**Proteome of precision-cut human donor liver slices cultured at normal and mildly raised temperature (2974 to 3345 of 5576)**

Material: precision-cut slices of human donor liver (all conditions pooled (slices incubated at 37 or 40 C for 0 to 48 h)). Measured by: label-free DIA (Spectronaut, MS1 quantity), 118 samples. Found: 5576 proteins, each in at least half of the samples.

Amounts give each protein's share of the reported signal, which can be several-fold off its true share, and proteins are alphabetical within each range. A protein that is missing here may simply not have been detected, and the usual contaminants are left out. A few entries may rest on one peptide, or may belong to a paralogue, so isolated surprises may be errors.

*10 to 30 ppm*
gene_name,protein_name
AASDHPPT,L-aminoadipate-semialdehyde dehydrogenase-phosphopantetheinyl transferase
ABCA13,ATP-binding cassette sub-family A member 13
ABHD2,Monoacylglycerol lipase ABHD2
ABHD3,Phospholipase ABHD3
ABRAXAS2,BRISC complex subunit Abraxas 2
ACOT12,Acetyl-coenzyme A thioesterase
ACP5,Tartrate-resistant acid phosphatase type 5
ACSL6,Long-chain-fatty-acid--CoA ligase 6
ACTA1,"Actin, alpha skeletal muscle"
ACY3,N-acyl-aromatic-L-amino acid amidohydrolase (carboxylate-forming)
ADAMTS7,A disintegrin and metalloproteinase with thrombospondin motifs 7
ADD1,Alpha-adducin
ADGRE5,Adhesion G protein-coupled receptor E5
ADIRF,Adipogenesis regulatory factor
AGO1,Protein argonaute-1
AGRN,Agrin
AIFM2,Ferroptosis suppressor protein 1
AIP,AH receptor-interacting protein
AKAP12,A-kinase anchor protein 12
ALG8,"Dolichyl pyrophosphate Glc1Man9GlcNAc2 alpha-1,3-glucosyltransferase"
ANKRD29,Ankyrin repeat domain-containing protein 29
ANO6,Anoctamin-6
APBB1IP,Amyloid beta A4 precursor protein-binding family B member 1-interacting protein
AQP1,Aquaporin-1
AQP11,Aquaporin-11
ARAF,Serine/threonine-protein kinase A-Raf
ARFGAP2,ADP-ribosylation factor GTPase-activating protein 2
ARFIP1,Arfaptin-1
ARIH1,E3 ubiquitin-protein ligase ARIH1
ARL3,ADP-ribosylation factor-like protein 3
ASCC3,Activating signal cointegrator 1 complex subunit 3
ATP6V1D,V-type proton ATPase subunit D
ATP6V1H,V-type proton ATPase subunit H
ATXN10,Ataxin-10
ATXN2,Ataxin-2
BACC1,BPTF-associated chromatin complex component 1
BAG6,Large proline-rich protein BAG6
BAIAP2,BAR/IMD domain-containing adapter protein 2
BCAT2,"Branched-chain-amino-acid aminotransferase, mitochondrial"
BCCIP,BRCA2 and CDKN1A-interacting protein
BCLAF1,Bcl-2-associated transcription factor 1
BID,BH3-interacting domain death agonist
BIN1,Myc box-dependent-interacting protein 1
BLMH,Bleomycin hydrolase
BOP1,Ribosome biogenesis protein BOP1
BRAF,Serine/threonine-protein kinase B-raf
BROX,BRO1 domain-containing protein BROX
BUD31,Protein BUD31 homolog
C1RL,Complement C1r subcomponent-like protein
CADM1,Cell adhesion molecule 1
CAMSAP3,Calmodulin-regulated spectrin-associated protein 3
CAPG,Macrophage-capping protein
CD276,CD276 antigen
CD38,ADP-ribosyl cyclase/cyclic ADP-ribose hydrolase 1
CD74,HLA class II histocompatibility antigen gamma chain
CD93,Complement component C1q receptor
CDA,Cytidine deaminase
CDC5L,Cell division cycle 5-like protein
CDH5,Cadherin-5
CDV3,Protein CDV3 homolog
CEMIP2,Cell surface hyaluronidase CEMIP2
CENPV,Centromere protein V
CFHR5,Complement factor H-related protein 5
CHCHD6,MICOS complex subunit MIC25
CHMP4A,Charged multivesicular body protein 4a
CLCC1,Chloride channel CLIC-like protein 1
CLDN1,Claudin-1
CNOT1,CCR4-NOT transcription complex subunit 1
COMMD3,COMM domain-containing protein 3
COQ3,"Ubiquinone biosynthesis O-methyltransferase, mitochondrial"
COQ7,"NADPH-dependent 3-demethoxyubiquinone 3-hydroxylase, mitochondrial"
CRKL,Crk-like protein
CSNK1E,Casein kinase I isoform epsilon
CSRP2,Cysteine and glycine-rich protein 2
CTBS,Di-N-acetylchitobiase
CTPS1,CTP synthase 1
CTSF,Cathepsin F
CXADR,Coxsackievirus and adenovirus receptor
CYP2A13,Cytochrome P450 2A13
DDI2,Protein DDI1 homolog 2
DDO,D-aspartate oxidase
DDRGK1,DDRGK domain-containing protein 1
DENND10,DENN domain-containing protein 10
DHX38,Pre-mRNA-splicing factor ATP-dependent RNA helicase PRP16
DIDO1,Death-inducer obliterator 1
DNAAF5,Dynein axonemal assembly factor 5
DNAJC1,DnaJ homolog subfamily C member 1
DOLPP1,Dolichyldiphosphatase 1
DPEP2,Dipeptidase 2
DSG2,Desmoglein-2
DTYMK,Thymidylate kinase
DUOX2,Dual oxidase 2
DYNLT3,Dynein light chain Tctex-type 3
EDC4,Enhancer of mRNA-decapping protein 4
EFR3A,Protein EFR3 homolog A
ELAC2,Zinc phosphodiesterase ELAC protein 2
EML1,Echinoderm microtubule-associated protein-like 1
ENPP4,Bis(5'-adenosyl)-triphosphatase ENPP4
EPB41,Protein 4.1
EPB41L5,Band 4.1-like protein 5
EPHA2,Ephrin type-A receptor 2
EPN1,Epsin-1
EXOC5,Exocyst complex component 5
FAAH,Fatty-acid amide hydrolase 1
FAAP20,Fanconi anemia core complex-associated protein 20
FAM107B,Protein FAM107B
FAM120C,Constitutive coactivator of PPAR-gamma-like protein 2
FAM185A,Protein FAM185A
FAS,Tumor necrosis factor receptor superfamily member 6
FBXO3,F-box only protein 3
FCSK,L-fucose kinase
FHIP2A,FHF complex subunit HOOK interacting protein 2A
FKBP9,Peptidyl-prolyl cis-trans isomerase FKBP9
FLVCR2,Choline/ethanolamine transporter FLVCR2
FMR1NB,FMR1 neighbor protein
FXR1,RNA-binding protein FXR1
G3BP2,Ras GTPase-activating protein-binding protein 2
GAK,Cyclin-G-associated kinase
GATD1,Glutamine amidotransferase-like class 1 domain-containing protein 1
GBA3,Cytosolic beta-glucosidase
GBP4,Guanylate-binding protein 4
GCHFR,GTP cyclohydrolase 1 feedback regulatory protein
GCKR,Glucokinase regulatory protein
GCLM,Glutamate--cysteine ligase regulatory subunit
GFER,FAD-linked sulfhydryl oxidase ALR
GIMAP1,GTPase IMAP family member 1
GIMAP2,GTPase IMAP family member 2
GLMP,Glycosylated lysosomal membrane protein
GNPNAT1,Glucosamine 6-phosphate N-acetyltransferase
GOLGA1,Golgin subfamily A member 1
GOLGA4,Golgin subfamily A member 4
GPAT4,Glycerol-3-phosphate acyltransferase 4
GPD2,"Glycerol-3-phosphate dehydrogenase, mitochondrial"
GSTM4,Glutathione S-transferase Mu 4
GSTT2/GSTT2B,Glutathione S-transferase theta-2
HCLS1,Hematopoietic lineage cell-specific protein
HDDC3,"Guanosine-3',5'-bis(diphosphate) 3'-pyrophosphohydrolase MESH1"
HIGD2A,"HIG1 domain family member 2A, mitochondrial"
HLA-DRA,"HLA class II histocompatibility antigen, DR alpha chain"
HMGB3,High mobility group protein B3
HPR,Haptoglobin-related protein
HRAS,GTPase HRas
HSPBP1,Hsp70-binding protein 1
HTRA1,Serine protease HTRA1
IFI35,Interferon-induced 35 kDa protein
IFIT1,Antiviral innate immune response effector IFIT1
IFT25,Intraflagellar transport protein 25 homolog
IMPA1,Inositol monophosphatase 1
INSR,Insulin receptor
ISG15,Ubiquitin-like protein ISG15
ITM2B,Integral membrane protein 2B
ITSN1,Intersectin-1
KCMF1,E3 ubiquitin-protein ligase KCMF1
KCTD21,BTB/POZ domain-containing protein KCTD21
KDELR1,ER lumen protein-retaining receptor 1
KIAA0319L,Dyslexia-associated protein KIAA0319-like protein
LAMA4,Laminin subunit alpha-4
LAMB2,Laminin subunit beta-2
LARP1,La-related protein 1
LIMS1,LIM and senescent cell antigen-like-containing domain protein 1
LRRC57,Leucine-rich repeat-containing protein 57
LSM2,U6 snRNA-associated Sm-like protein LSm2
LSR,Lipolysis-stimulated lipoprotein receptor
LYRM7,Complex III assembly factor LYRM7
MAN1C1,"Mannosyl-oligosaccharide 1,2-alpha-mannosidase IC"
MAN2B2,Epididymis-specific alpha-mannosidase
MAN2C1,Alpha-mannosidase 2C1
MANEA,"Glycoprotein endo-alpha-1,2-mannosidase"
MAP1S,Microtubule-associated protein 1S
MAP2K3,Dual specificity mitogen-activated protein kinase kinase 3
MAPRE1,Microtubule-associated protein RP/EB family member 1
MAPRE3,Microtubule-associated protein RP/EB family member 3
MARCO,Macrophage receptor MARCO
MBLAC2,Acyl-coenzyme A thioesterase MBLAC2
MBNL1,Muscleblind-like protein 1
MBOAT7,Membrane-bound acylglycerophosphatidylinositol O-acyltransferase MBOAT7
MCU,"Calcium uniporter protein, mitochondrial"
MFF,Mitochondrial fission factor
MIPEP,Mitochondrial intermediate peptidase
MMS19,MMS19 nucleotide excision repair protein homolog
MRPL18,Large ribosomal subunit protein uL18m
MRPL21,Large ribosomal subunit protein bL21m
MRPL38,Large ribosomal subunit protein mL38
MRPL41,Large ribosomal subunit protein mL41
MRPL46,Large ribosomal subunit protein mL46
MRPL47,Large ribosomal subunit protein uL29m
MRPS16,Small ribosomal subunit protein bS16m
MRPS24,Small ribosomal subunit protein uS3m
MRPS25,Small ribosomal subunit protein mS25
MRPS26,Small ribosomal subunit protein mS26
MRPS31,Small ribosomal subunit protein mS31
MRPS5,Small ribosomal subunit protein uS5m
MRRF,"Ribosome-recycling factor, mitochondrial"
MT-ND6,NADH-ubiquinone oxidoreductase chain 6
MTA2,Metastasis-associated protein MTA2
MTOR,Serine/threonine-protein kinase mTOR
MTREX,Exosome RNA helicase MTR4
MYCBP,c-Myc-binding protein
MYO1E,Unconventional myosin-Ie
NAA50,N-alpha-acetyltransferase 50
NCALD,Neurocalcin-delta
NCBP1,Nuclear cap-binding protein subunit 1
NCBP2,Nuclear cap-binding protein subunit 2
NCOA7,Nuclear receptor coactivator 7
NDUFAF2,NADH dehydrogenase [ubiquinone] 1 alpha subcomplex assembly factor 2
NDUFAF3,NADH dehydrogenase [ubiquinone] 1 alpha subcomplex assembly factor 3
NDUFAF7,"Protein arginine methyltransferase NDUFAF7, mitochondrial"
NDUFB8,"NADH dehydrogenase [ubiquinone] 1 beta subcomplex subunit 8, mitochondrial"
NIBAN2,Protein Niban 2
NID2,Nidogen-2
NIP7,60S ribosome subunit biogenesis protein NIP7 homolog
NMD3,60S ribosomal export protein NMD3
NMI,N-myc-interactor
NMRAL1,NmrA-like family domain-containing protein 1
NOP2,28S rRNA (cytosine(4447)-C(5))-methyltransferase
NOS1AP,Carboxyl-terminal PDZ ligand of neuronal nitric oxide synthase protein
NOSIP,Nitric oxide synthase-interacting protein
NRBP1,Nuclear receptor-binding protein
NT5C,"5'(3')-deoxyribonucleotidase, cytosolic type"
NT5C2,Cytosolic purine 5'-nucleotidase
NUCKS1,Nuclear ubiquitous casein and cyclin-dependent kinase substrate 1
NUDCD3,NudC domain-containing protein 3
NUDT6,Nucleoside diphosphate-linked moiety X motif 6
NUMA1,Nuclear mitotic apparatus protein 1
NUMB,Protein numb homolog
NUP133,Nuclear pore complex protein Nup133
NUP153,Nuclear pore complex protein Nup153
NUP43,Nucleoporin Nup43
OBSL1,Obscurin-like protein 1
OSBPL11,Oxysterol-binding protein-related protein 11
PAPOLA,Poly(A) polymerase alpha
PARP12,Protein mono-ADP-ribosyltransferase PARP12
PARP14,Protein mono-ADP-ribosyltransferase PARP14
PARVG,Gamma-parvin
PAXX,Protein PAXX
PDCD4,Programmed cell death protein 4
PDGFRA,Platelet-derived growth factor receptor alpha
PFKFB1,"6-phosphofructo-2-kinase/fructose-2,6-bisphosphatase 1"
PGP,Glycerol-3-phosphate phosphatase
PIP4K2A,Phosphatidylinositol 5-phosphate 4-kinase type-2 alpha
PLA2G2A,"Phospholipase A2, membrane associated"
PLAA,Phospholipase A-2-activating protein
PLBD2,Putative phospholipase B-like 2
PLEKHA6,Pleckstrin homology domain-containing family A member 6
PLOD1,"Procollagen-lysine,2-oxoglutarate 5-dioxygenase 1"
POGLUT1,Protein O-glucosyltransferase 1
POLR2B,DNA-directed RNA polymerase II subunit RPB2
PPOX,Protoporphyrinogen oxidase
PPP2R5C,Serine/threonine-protein phosphatase 2A 56 kDa regulatory subunit gamma isoform
PPP2R5E,Serine/threonine-protein phosphatase 2A 56 kDa regulatory subunit epsilon isoform
PPP4C,Serine/threonine-protein phosphatase 4 catalytic subunit
PPP6R2,Serine/threonine-protein phosphatase 6 regulatory subunit 2
PRKRA,Interferon-inducible double-stranded RNA-dependent protein kinase activator A
PRPF31,U4/U6 small nuclear ribonucleoprotein Prp31
PSMD10,26S proteasome non-ATPase regulatory subunit 10
PSPC1,Paraspeckle component 1
PSPH,Phosphoserine phosphatase
PTDSS1,Phosphatidylserine synthase 1
PTGIS,Prostacyclin synthase
PTMA,Prothymosin alpha
PUS1,Pseudouridylate synthase 1 homolog
PXMP4,Peroxisomal membrane protein 4
RAB12,Ras-related protein Rab-12
RAB3GAP2,Rab3 GTPase-activating protein non-catalytic subunit
RAB9A,Ras-related protein Rab-9A
RAP1GDS1,Rap1 GTPase-GDP dissociation stimulator 1
RAP2B,Ras-related protein Rap-2b
RAPH1,Ras-associated and pleckstrin homology domains-containing protein 1
RASIP1,Ras-interacting protein 1
RBM4,RNA-binding protein 4
RBMXL1,"RNA binding motif protein, X-linked-like-1"
RCC1L,RCC1-like G exchanging factor-like protein
RELA,Transcription factor p65
RENBP,N-acylglucosamine 2-epimerase
REXO2,"Oligoribonuclease, mitochondrial"
RHOD,Rho-related GTP-binding protein RhoD
RNASET2,Ribonuclease T2
RPRD1B,Regulation of nuclear pre-mRNA domain-containing protein 1B
RPS4Y1,"Small ribosomal subunit protein eS4, Y isoform 1"
SART3,"Spliceosome associated factor 3, U4/U6 recycling protein"
SCAMP1,Secretory carrier-associated membrane protein 1
SCD,Stearoyl-CoA desaturase
SDR39U1,Epimerase family protein SDR39U1
SELENOT,Thioredoxin reductase-like selenoprotein T
SEPTIN8,Septin-8
SERBP1,SERPINE1 mRNA-binding protein 1
SH3GLB2,Endophilin-B2
SKIC3,Superkiller complex protein 3
SLC22A7,Solute carrier family 22 member 7
SLC28A1,Sodium/nucleoside cotransporter 1
SLC2A8,"Solute carrier family 2, facilitated glucose transporter member 8"
SLC38A10,Solute carrier family 38 member 10
SLC4A1,Band 3 anion transport protein
SLC5A6,Sodium-dependent multivitamin transporter
SLC66A3,Solute carrier family 66 member 3
SLC6A12,Sodium- and chloride-dependent betaine transporter
SLC6A17,Sodium-dependent neutral amino acid transporter SLC6A17
SMC1A,Structural maintenance of chromosomes protein 1A
SMPD1,Sphingomyelin phosphodiesterase
SMYD5,Protein-lysine N-trimethyltransferase SMYD5
SNAP23,Synaptosomal-associated protein 23
SNRPB2,U2 small nuclear ribonucleoprotein B''
SRD5A1,3-oxo-5-alpha-steroid 4-dehydrogenase 1
SRD5A2,3-oxo-5-alpha-steroid 4-dehydrogenase 2
STAT2,Signal transducer and activator of transcription 2
STRBP,Spermatid perinuclear RNA-binding protein
STX16,Syntaxin-16
SUSD2,Sushi domain-containing protein 2
TARDBP,TAR DNA-binding protein 43
TARS2,"Threonine--tRNA ligase, mitochondrial"
TATDN1,Deoxyribonuclease TATDN1
TBC1D17,TBC1 domain family member 17
TBCE,Tubulin-specific chaperone E
TBL1X,F-box-like/WD repeat-containing protein TBL1X
TCEA1,Transcription elongation factor A protein 1
TEX264,Testis-expressed protein 264
TFPI,Tissue factor pathway inhibitor
TIMM17B,Mitochondrial import inner membrane translocase subunit Tim17-B
TJP1,Tight junction protein 1
TLR3,Toll-like receptor 3
TMBIM1,Protein lifeguard 3
TMEM141,Transmembrane protein 141
TMEM160,Transmembrane protein 160
TMEM186,Transmembrane protein 186
TMEM220,Transmembrane protein 220
TMEM238,Transmembrane protein 238
TMEM62,Transmembrane protein 62
TMEM63A,Mechanosensitive cation channel TMEM63A
TMEM87A,Transmembrane protein 87A
TMLHE,"Trimethyllysine dioxygenase, mitochondrial"
TMOD1,Tropomodulin-1
TOM1L1,TOM1-like protein 1
TP53BP1,TP53-binding protein 1
TPM1,Tropomyosin alpha-1 chain
TPM4,Tropomyosin alpha-4 chain
TRA2B,Transformer-2 protein homolog beta
TRAM2,Translocating chain-associated membrane protein 2
TRAPPC12,Trafficking protein particle complex subunit 12
TRAPPC5,Trafficking protein particle complex subunit 5
TRIM22,E3 ubiquitin-protein ligase TRIM22
TRIOBP,TRIO and F-actin-binding protein
TTC36,Tetratricopeptide repeat protein 36
TTN,Titin
TTPAL,Alpha-tocopherol transfer protein-like
TUBB6,Tubulin beta-6 chain
UBA7,Ubiquitin-like modifier-activating enzyme 7
UBE4A,Ubiquitin conjugation factor E4 A
UBXN1,UBX domain-containing protein 1
UCHL3,Ubiquitin carboxyl-terminal hydrolase isozyme L3
UGT3A1,UDP-glucuronosyltransferase 3A1
UPP1,Uridine phosphorylase 1
USP10,Ubiquitin carboxyl-terminal hydrolase 10
USP24,Ubiquitin carboxyl-terminal hydrolase 24
USP39,Ubiquitin carboxyl-terminal hydrolase 39
USP47,Ubiquitin carboxyl-terminal hydrolase 47
VPS13C,Intermembrane lipid transfer protein VPS13C
VPS36,Vacuolar protein-sorting-associated protein 36
VPS45,Vacuolar protein sorting-associated protein 45
VWA1,von Willebrand factor A domain-containing protein 1
WASF2,Actin-binding protein WASF2
WDR26,WD repeat-containing protein 26
WDR44,WD repeat-containing protein 44
WFS1,Wolframin
WTAP,Pre-mRNA-splicing regulator WTAP
XPO7,Exportin-7
YARS2,"Tyrosine--tRNA ligase, mitochondrial"
YIPF6,Protein YIPF6
ZC3H15,Zinc finger CCCH domain-containing protein 15
ZFYVE16,Zinc finger FYVE domain-containing protein 16
ZNF207,BUB3-interacting and GLEBS motif-containing protein ZNF207
ZW10,Centromere/kinetochore protein zw10 homolog
ZZEF1,Zinc finger ZZ-type and EF-hand domain-containing protein 1